Arabidopsis thaliana MLE8.5, At5g24130

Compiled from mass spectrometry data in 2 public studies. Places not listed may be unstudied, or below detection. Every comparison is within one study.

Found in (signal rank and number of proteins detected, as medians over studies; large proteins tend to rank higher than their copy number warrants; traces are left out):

  seed | #510 of 7800 (1 study)

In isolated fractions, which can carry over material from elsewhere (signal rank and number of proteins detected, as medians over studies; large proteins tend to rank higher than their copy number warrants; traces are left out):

  seed, polysomes | #730 of 5300 (1 study)
  seed, monosomes | #1600 of 6300 (1 study)

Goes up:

  imbibed (48 h) vs after-ripened seeds, monosomal fraction [seeds of Arabidopsis thaliana accession Cvi-0]: 2.6× (n=3)